PA14_57490, UPF0102 protein PA14_57490, Pseudomonas aeruginosa [Q02H16]

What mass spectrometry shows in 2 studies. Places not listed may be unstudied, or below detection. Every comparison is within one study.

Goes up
* nutrient-replete growth vs 48 h nitrogen starvation, in Pseudomonas aeruginosa UCBPP-PA14 cells in MOPS minimal medium: 4.8× (n=4)
* 6 h vs 1 h of growth, in Pseudomonas aeruginosa PA14 liquid cultures: 2.3× (n=4)
* 10 h vs 1 h of growth, in Pseudomonas aeruginosa PA14 liquid cultures: 2× (n=4)